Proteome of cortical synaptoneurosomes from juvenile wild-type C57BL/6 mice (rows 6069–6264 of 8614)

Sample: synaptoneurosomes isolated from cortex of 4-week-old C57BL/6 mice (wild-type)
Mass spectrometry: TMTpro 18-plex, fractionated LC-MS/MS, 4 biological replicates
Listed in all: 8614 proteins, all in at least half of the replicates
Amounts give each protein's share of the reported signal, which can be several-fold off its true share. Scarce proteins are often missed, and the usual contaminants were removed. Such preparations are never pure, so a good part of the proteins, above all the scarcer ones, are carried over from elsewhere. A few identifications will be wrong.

| Gene name | Description | Abundance (ppm) | Seen in | Known location |
| --- | --- | --- | --- | --- |
| Polr2c | DNA-directed RNA polymerase II subunit RPB3 | 16 | 4/4 | nucleus |
| Tomm20 | Mitochondrial import receptor subunit TOM20 homolog | 16 | 4/4 | mitochondrion |
| Ankrd13c | Ankyrin repeat domain-containing protein 13C | 16 | 4/4 | endoplasmic reticulum |
| Cckbr | Gastrin/cholecystokinin type B receptor | 16 | 4/4 | cell membrane |
| Ddx47 | Probable ATP-dependent RNA helicase DDX47 | 16 | 4/4 | nucleus and nucleolus |
| Uqcc4 | Ubiquinol-cytochrome c reductase complex assembly factor 4 | 16 | 4/4 | mitochondrion |
| Ccdc149 | Coiled-coil domain containing 149 | 16 | 4/4 |  |
| Mrps12 | Small ribosomal subunit protein uS12m | 16 | 4/4 | mitochondrion |
| Nfix | Nuclear factor 1 X-type | 16 | 4/4 | nucleus |
| Dpf2 | Zinc finger protein ubi-d4 | 16 | 4/4 | nucleus and cytoplasm |
| Folr1 | Folate receptor alpha | 16 | 4/4 | cell membrane and apical cell membrane |
| Rhbdl3 | Rhomboid-related protein 3 | 16 | 4/4 | membrane |
| Wdr33 | pre-mRNA 3' end processing protein WDR33 | 16 | 4/4 | nucleus |
| Ptgds | Prostaglandin-H2 D-isomerase | 16 | 4/4 | rough endoplasmic reticulum and nucleus |
| Hs6st1 | Heparan-sulfate 6-O-sulfotransferase 1 | 16 | 4/4 | membrane |
| Chd8 | Chromodomain-helicase-DNA-binding protein 8 | 16 | 4/4 | nucleus |
| Ybx3 | Y-box-binding protein 3 | 16 | 4/4 | cytoplasm and nucleus |
| Krt18 | Keratin, type I cytoskeletal 18 | 16 | 4/4 | nucleus and cytoplasm |
| Kcnj16 | Inward rectifier potassium channel 16 | 16 | 4/4 | membrane and basolateral cell membrane |
| Ramac | RNA guanine-N7 methyltransferase activating subunit | 16 | 4/4 | nucleus |
| Grwd1 | Glutamate-rich WD repeat-containing protein 1 | 16 | 4/4 | nucleus and nucleolus |
| Tmem254 | Transmembrane protein 254 | 16 | 4/4 | membrane |
| Hypk | Huntingtin-interacting protein K | 16 | 4/4 | nucleus and cytoplasm |
| Nudt16l1 | Tudor-interacting repair regulator protein | 16 | 4/4 | nucleus |
| Gm45208 | PRA1 family protein | 16 | 4/4 |  |
| Cldn10 | Claudin-10 | 16 | 4/4 | cell junction and tight junction |
| Fuom | Fucose mutarotase | 16 | 4/4 |  |
| Nhp2 | H/ACA ribonucleoprotein complex subunit 2 | 16 | 4/4 | nucleus and nucleolus |
| Timm17a | Mitochondrial import inner membrane translocase subunit Tim17-A | 16 | 4/4 | mitochondrion |
| Cabp1 | Calcium-binding protein 1 | 16 | 4/4 |  |
| Selenop | Selenoprotein P | 16 | 4/4 | secreted |
| Ap4m1 | AP-4 complex subunit mu-1 | 16 | 4/4 | Golgi and early endosome |
| Vopp1 | WW domain binding protein VOPP1 | 16 | 4/4 | cytoplasmic vesicle membrane and late endosome membrane |
| Cnot2 | CCR4-NOT transcription complex subunit 2 | 16 | 4/4 | cytoplasm and nucleus |
| Prmt3 | Protein arginine N-methyltransferase 3 | 16 | 4/4 | cytoplasm and cytosol |
| Nfx1 | Transcriptional repressor NF-X1 | 16 | 4/4 | nucleus |
| Chmp1b2 | Charged multivesicular body protein 1B2 | 16 | 4/4 | cytoplasm and cytosol |
| Ddx19b | RNA helicase | 16 | 4/4 |  |
| B630019K06Rik | RIKEN cDNA B630019K06 gene | 16 | 4/4 |  |
| Raver1 | Ribonucleoprotein PTB-binding 1 | 16 | 4/4 | nucleus and cytoplasm |
| Ncoa1 | Nuclear receptor coactivator 1 | 16 | 4/4 | nucleus |
| Sephs2 | Selenide, water dikinase 2 | 16 | 4/4 |  |
| Ddrgk1 | DDRGK domain-containing protein 1 | 16 | 4/4 | endoplasmic reticulum |
| Tbc1d25 | TBC1 domain family member 25 | 16 | 4/4 | cytoplasm and cytoplasmic vesicle |
| Arl2bp | ADP-ribosylation factor-like protein 2-binding protein | 16 | 4/4 | cytoplasm and mitochondrion |
| Pde11a | Dual 3',5'-cyclic-AMP and -GMP phosphodiesterase 11A | 16 | 4/4 | cytoplasm and cytosol |
| Nicol1 | NELL2-interacting cell ontogeny regulator 1 | 16 | 4/4 | secreted and cytoplasm |
| Pum3 | Pumilio homolog 3 | 16 | 4/4 | nucleus and nucleolus |
| Kifc3 | Kinesin-like protein KIFC3 | 16 | 4/4 | cytoplasm and cytoskeleton |
| Lmo4 | LIM domain transcription factor LMO4 | 16 | 4/4 |  |
| Lrrc20 | Leucine-rich repeat-containing protein 20 | 16 | 4/4 |  |
| Mblac1 | Metallo-beta-lactamase domain-containing protein 1 | 16 | 4/4 | cytoplasm and cytosol |
| Glrx2 | Glutaredoxin-2, mitochondrial | 16 | 4/4 | mitochondrion and nucleus |
| Mbd1 | Methyl-CpG-binding domain protein 1 | 16 | 4/4 | nucleus and chromosome |
| Irf2bpl | Probable E3 ubiquitin-protein ligase IRF2BPL | 16 | 4/4 | nucleus |
| Lrrc14 | Leucine-rich repeat-containing protein 14 | 16 | 4/4 | cytoplasm |
| Btaf1 | B-TFIID TATA-box binding protein associated factor 1 | 16 | 4/4 |  |
| Cnep1r1 | Nuclear envelope phosphatase-regulatory subunit 1 | 16 | 4/4 | nucleus and cytoplasm |
| Trappc2 | Trafficking protein particle complex subunit 2 | 16 | 4/4 | cytoplasm and perinuclear region |
| Atg13 | Autophagy-related protein 13 | 16 | 4/4 | cytoplasm and cytosol |
| Ncbp2 | Nuclear cap-binding protein subunit 2 | 16 | 4/4 | nucleus and cytoplasm |
| Chd5 | Chromodomain-helicase-DNA-binding protein 5 | 16 | 4/4 | nucleus and chromosome |
| Ankrd52 | Serine/threonine-protein phosphatase 6 regulatory ankyrin repeat subunit C | 16 | 4/4 |  |
| Ankrd49 | Ankyrin repeat domain-containing protein 49 | 16 | 4/4 | nucleus |
| Mrpl48 | Large ribosomal subunit protein mL48 | 16 | 4/4 | mitochondrion |
| Omp | Olfactory marker protein | 16 | 4/4 | cytoplasm |
| Rwdd4 | RWD domain-containing protein 4 | 16 | 4/4 |  |
| Rbm42 | RNA-binding protein 42 | 16 | 4/4 | nucleus and cytoplasm |
| Ergic2 | Endoplasmic reticulum-Golgi intermediate compartment protein 2 | 16 | 4/4 | endoplasmic reticulum and Golgi |
| Pycard | Apoptosis-associated speck-like protein containing a CARD | 16 | 4/4 | cytoplasm and inflammasome |
| Sgcd | Delta-sarcoglycan | 16 | 4/4 | cell membrane and sarcolemma |
| Nrip3 | Nuclear receptor-interacting protein 3 | 16 | 4/4 |  |
| Cbr2 | Carbonyl reductase [NADPH] 2 | 16 | 4/4 | mitochondrion |
| Alg9 | Alpha-1,2-mannosyltransferase ALG9 | 16 | 4/4 | endoplasmic reticulum |
| Hdac3 | Histone deacetylase 3 | 16 | 4/4 | nucleus and chromosome |
| Cacng4 | Voltage-dependent calcium channel gamma-4 subunit | 16 | 4/4 | cell membrane |
| Sugct | Succinyl-CoA:glutarate CoA-transferase | 16 | 4/4 | mitochondrion |
| Dscam | Cell adhesion molecule DSCAM | 16 | 4/4 | cell membrane and cell projection |
| Adra1a | Alpha-1A adrenergic receptor | 16 | 4/4 | nucleus and cell membrane |
| Kctd2 | BTB/POZ domain-containing protein KCTD2 | 16 | 4/4 |  |
| Ss18l1 | Calcium-responsive transactivator | 16 | 4/4 | nucleus and chromosome |
| Camk1g | Calcium/calmodulin-dependent protein kinase type 1G | 16 | 4/4 | cytoplasm and Golgi |
| Nwd1 | NACHT domain- and WD repeat-containing protein 1 | 16 | 4/4 | cytoplasm and cytosol |
| Zdhhc9 | Palmitoyltransferase ZDHHC9 | 16 | 4/4 | endoplasmic reticulum and Golgi |
| Tmem192 | Transmembrane protein 192 | 16 | 2/4 | lysosome and late endosome |
| Ecel1 | Endothelin-converting enzyme-like 1 | 16 | 4/4 | membrane |
| F13a1 | Coagulation factor XIII A chain | 16 | 4/4 | cytoplasm and secreted |
| Kri1 | Protein KRI1 homolog | 16 | 4/4 |  |
| Pip5k1b | Phosphatidylinositol 4-phosphate 5-kinase type-1 beta | 16 | 4/4 | cytoplasm and cytosol |
| Slain2 | SLAIN motif-containing protein 2 | 16 | 4/4 | cytoplasm and cytoskeleton |
| Thoc3 | THO complex subunit 3 | 16 | 4/4 | nucleus |
| Serinc3 | Serine incorporator 3 | 16 | 4/4 | cell membrane and Golgi |
| Serhl | Serine hydrolase-like protein | 16 | 4/4 | cytoplasm and perinuclear region |
| Rad50 | DNA repair protein RAD50 | 16 | 4/4 | nucleus and chromosome |
| Scrn2 | Secernin-2 | 16 | 4/4 |  |
| Rrm2b | Ribonucleoside-diphosphate reductase subunit M2 B | 16 | 4/4 | cytoplasm and nucleus |
| Ttbk2 | Tau-tubulin kinase 2 | 16 | 4/4 | cell projection and cilium |
| Fgfr2 | Receptor protein-tyrosine kinase | 16 | 4/4 |  |
| Hspb1 | Heat shock protein beta-1 | 16 | 4/4 | cytoplasm and nucleus |
| Xpo6 | Exportin-6 | 16 | 4/4 | nucleus and cytoplasm |
| Ube2e2 | Ubiquitin-conjugating enzyme E2 E2 | 16 | 4/4 |  |
| Snx24 | Sorting nexin-24 | 15 | 4/4 | cytoplasmic vesicle membrane |
| Snx29 | Sorting nexin-29 | 15 | 4/4 |  |
| Sdsl | Serine dehydratase-like | 15 | 4/4 |  |
| Srp19 | Signal recognition particle 19 kDa protein | 15 | 4/4 | cytoplasm and nucleus |
| Stk16 | Serine/threonine-protein kinase 16 | 15 | 4/4 | cytoplasm and perinuclear region |
| Rnf114 | E3 ubiquitin-protein ligase RNF114 | 15 | 4/4 | cytoplasm and nucleus |
| Pdlim7 | PDZ and LIM domain protein 7 | 15 | 4/4 | cytoplasm and cytoskeleton |
| Map2k5 | Dual specificity mitogen-activated protein kinase kinase 5 | 15 | 4/4 | cytoplasm |
| Slc25a21 | Mitochondrial 2-oxodicarboxylate carrier | 15 | 4/4 | mitochondrion |
| Aatf | Protein AATF | 15 | 4/4 | nucleus and nucleolus |
| Daxx | Death domain-associated protein 6 | 15 | 4/4 | cytoplasm and nucleus |
| Ap5z1 | AP-5 complex subunit zeta-1 | 15 | 4/4 | cytoplasm and nucleus |
| Rab28 | Ras-related protein Rab-28 | 15 | 4/4 | cell membrane and cytoplasm |
| Slc29a2 | Equilibrative nucleoside transporter 2 | 15 | 4/4 | apical cell membrane and basolateral cell membrane |
| Nubp1 | Cytosolic Fe-S cluster assembly factor NUBP1 | 15 | 4/4 | cytoplasm and nucleus |
| Reep6 | Receptor expression-enhancing protein 6 | 15 | 4/4 | endoplasmic reticulum and cytoplasmic vesicle |
| Phka2 | Phosphorylase b kinase regulatory subunit alpha, liver isoform | 15 | 4/4 | cell membrane |
| Gstt1 | Glutathione S-transferase theta-1 | 15 | 4/4 | cytoplasm and nucleus |
| Ptdss1 | Phosphatidylserine synthase 1 | 15 | 4/4 | endoplasmic reticulum |
| Tmem106b | Transmembrane protein 106B | 15 | 4/4 | late endosome membrane and lysosome |
| Rnf213 | E3 ubiquitin-protein ligase RNF213 | 15 | 4/4 | cytoplasm and cytosol |
| Hemk2 | Methyltransferase HEMK2 | 15 | 4/4 | nucleus |
| Ostm1 | Osteopetrosis-associated transmembrane protein 1 | 15 | 4/4 | lysosome |
| Pex16 | Peroxisomal membrane protein PEX16 | 15 | 4/4 | peroxisome |
| Heca | Hdc homolog, cell cycle regulator | 15 | 4/4 |  |
| Lyar | Cell growth-regulating nucleolar protein | 15 | 4/4 | nucleus and nucleolus |
| Commd4 | COMM domain-containing protein 4 | 15 | 4/4 | cytoplasm and nucleus |
| Tp53rkb | EKC/KEOPS complex subunit Tp53rkb | 15 | 4/4 | nucleus |
| Grin2d | Glutamate receptor ionotropic, NMDA 2D | 15 | 4/4 | cell membrane and postsynaptic cell membrane |
| Adora1 | Adenosine receptor A1 | 15 | 4/4 | cell membrane |
| Tbc1d14 | TBC1 domain family member 14 | 15 | 4/4 | Golgi |
| Thra | Thyroid hormone receptor alpha | 15 | 4/4 | nucleus and cytoplasm |
| Xrcc1 | DNA repair protein XRCC1 | 15 | 4/4 | nucleus and chromosome |
| Kank4 | KN motif and ankyrin repeat domain-containing protein 4 | 15 | 4/4 | cytoplasm |
| Mzt1 | Mitotic-spindle organizing protein 1 | 15 | 4/4 | cytoplasm and cytoskeleton |
| Clgn | Calmegin | 15 | 4/4 | endoplasmic reticulum |
| Fa2h | Fatty acid 2-hydroxylase | 15 | 4/4 | endoplasmic reticulum and microsome membrane |
| Eif1ax/Eif1a | Eukaryotic translation initiation factor 1A, X-chromosomal | 15 | 4/4 | cytoplasm |
| Myt1l | Myelin transcription factor 1-like protein | 15 | 4/4 | nucleus and chromosome |
| Ttr | Transthyretin | 15 | 4/4 | secreted |
| Creb1/Crem | Cyclic AMP-responsive element-binding protein 1 | 15 | 4/4 | nucleus |
| Itih2 | Inter-alpha-trypsin inhibitor heavy chain H2 | 15 | 4/4 | secreted |
| Ptprm | Receptor-type tyrosine-protein phosphatase mu | 15 | 4/4 | cell membrane |
| Q91WE4 | UPF0729 protein C18orf32 homolog | 15 | 4/4 | endoplasmic reticulum and lipid droplet |
| Isg20l2 | Interferon-stimulated 20 kDa exonuclease-like 2 | 15 | 4/4 | nucleus and nucleolus |
| Smg9 | Nonsense-mediated mRNA decay factor SMG9 | 15 | 4/4 |  |
| Bid | BH3-interacting domain death agonist | 15 | 4/4 | cytoplasm and mitochondrion |
| Dcun1d4 | DCN1-like protein 4 | 15 | 4/4 | nucleus |
| Crh | Corticoliberin | 15 | 4/4 | secreted |
| Sparc | SPARC | 15 | 4/4 | secreted and extracellular space |
| Nprl3 | GATOR1 complex protein NPRL3 | 15 | 4/4 | lysosome |
| Hopx | Homeodomain-only protein | 15 | 4/4 | nucleus and cytoplasm |
| Tom1l1 | TOM1-like protein 1 | 15 | 4/4 | Golgi and endosome membrane |
| Chchd7 | Coiled-coil-helix-coiled-coil-helix domain-containing protein 7 | 15 | 4/4 | mitochondrion |
| Cdkal1 | Threonylcarbamoyladenosine tRNA methylthiotransferase | 15 | 4/4 | endoplasmic reticulum |
| Tmem151a | Transmembrane protein 151A | 15 | 4/4 | endoplasmic reticulum and cell projection |
| Arb2a | Cotranscriptional regulator ARB2A | 15 | 4/4 | nucleus and cytoplasm |
| Apba3 | Amyloid-beta A4 precursor protein-binding family A member 3 | 15 | 4/4 | cytoplasm and perinuclear region |
| Grn | Progranulin | 15 | 4/4 | secreted and lysosome |
| Ciao2b | Cytosolic iron-sulfur assembly component 2B | 15 | 4/4 | nucleus and cytoplasm |
| Itgb1bp1 | Integrin beta-1-binding protein 1 | 15 | 4/4 | nucleus and cytoplasm |
| Acy3 | N-acyl-aromatic-L-amino acid amidohydrolase (carboxylate-forming) | 15 | 4/4 | apical cell membrane and cytoplasm |
| Rcbtb1 | RCC1 and BTB domain-containing protein 1 | 15 | 4/4 | nucleus |
| Cox17 | Cytochrome c oxidase copper chaperone | 15 | 4/4 | mitochondrion and cytoplasm |
| Mbd3 | Methyl-CpG-binding domain protein 3 | 15 | 4/4 | nucleus and chromosome |
| Usp45 | Ubiquitin carboxyl-terminal hydrolase 45 | 15 | 4/4 | photoreceptor inner segment and cytoplasm |
| Ggt5 | Glutathione hydrolase 5 proenzyme | 15 | 4/4 | membrane |
| Polr3b | DNA-directed RNA polymerase III subunit RPC2 | 15 | 4/4 | nucleus and cytoplasm |
| Galc | Galactocerebrosidase | 15 | 4/4 | lysosome |
| Nelfa | Negative elongation factor A | 15 | 4/4 | nucleus |
| Sh3bp5l | SH3 domain-binding protein 5-like | 15 | 4/4 |  |
| Isg15 | Ubiquitin-like protein ISG15 | 15 | 4/4 | cytoplasm and secreted |
| Tlcd3b | Ceramide synthase | 15 | 4/4 | Golgi and endoplasmic reticulum |
| Ptbp3 | Polypyrimidine tract-binding protein 3 | 15 | 4/4 |  |
| Mpp7 | MAGUK p55 subfamily member 7 | 15 | 4/4 | membrane and lateral cell membrane |
| Pcdhgb5 | Protocadherin gamma B5 | 15 | 4/4 |  |
| Ebp | 3-beta-hydroxysteroid-Delta(8),Delta(7)-isomerase | 15 | 4/4 | endoplasmic reticulum and nucleus |
| Rab13 | Ras-related protein Rab-13 | 15 | 4/4 | cell membrane and cytoplasmic vesicle membrane |
| Satb1 | DNA-binding protein SATB1 | 15 | 4/4 | nucleus and pml body |
| Dad1 | Dolichyl-diphosphooligosaccharide--protein glycosyltransferase subunit DAD1 | 15 | 4/4 | endoplasmic reticulum |
| Ier3ip1 | Immediate early response 3-interacting protein 1 | 15 | 4/4 | endoplasmic reticulum |
| Rhobtb2 | Rho-related BTB domain-containing protein 2 | 15 | 4/4 |  |
| Samd14 | Sterile alpha motif domain-containing protein 14 | 15 | 4/4 |  |
| Disp2 | Protein dispatched homolog 2 | 15 | 4/4 | membrane |
| Prpf38a | Pre-mRNA-splicing factor 38A | 15 | 4/4 | nucleus |
| Egln1 | Egl nine homolog 1 | 15 | 4/4 | cytoplasm and nucleus |
| Tspan15 | Tetraspanin-15 | 15 | 4/4 | cell membrane and late endosome membrane |
| Rprd1a | Regulation of nuclear pre-mRNA domain-containing protein 1A | 15 | 4/4 | nucleus |
| Rps6ka4 | Ribosomal protein S6 kinase alpha-4 | 15 | 4/4 | nucleus |
| Praf2 | PRA1 family protein 2 | 15 | 4/4 | endosome membrane |
| Mrm1 | rRNA methyltransferase 1, mitochondrial | 15 | 4/4 | mitochondrion |
| Selenot | Thioredoxin reductase-like selenoprotein T | 15 | 4/4 | endoplasmic reticulum |
| Galk2 | N-acetylgalactosamine kinase | 15 | 4/4 |  |
| Dhrs11 | Dehydrogenase/reductase SDR family member 11 | 15 | 4/4 | secreted |
| Ppil2 | RING-type E3 ubiquitin-protein ligase PPIL2 | 15 | 4/4 | nucleus |